Title: Vitis vinifera VIT_18s0072g00160 Peroxidase

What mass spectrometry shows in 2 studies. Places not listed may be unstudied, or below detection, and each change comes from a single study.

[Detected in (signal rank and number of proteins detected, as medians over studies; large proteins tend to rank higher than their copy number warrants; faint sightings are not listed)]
• leaf petiole — no. 250 of 3900 (1 study)
• leaf — no. 230 of 2900 (1 study)
• leaf petiole (Vitis vinifera with Grapevine red blotch virus) — no. 290 of 4000 (1 study)
• leaf (Vitis vinifera with Grapevine red blotch virus) — no. 290 of 3000 (1 study)
• young leaf (Vitis vinifera with Grapevine red blotch virus) — no. 460 of 2400 (1 study)
• berry skin (Vitis vinifera with Vitis berlandieri with Vitis riparia) — no. 360 of 1000 (1 study)
• young leaf — no. 620 of 2400 (1 study)
• berry skin — no. 420 of 1000 (1 study)
• berry skin (Vitis vinifera with Vitis labrusca) — no. 460 of 820 (1 study)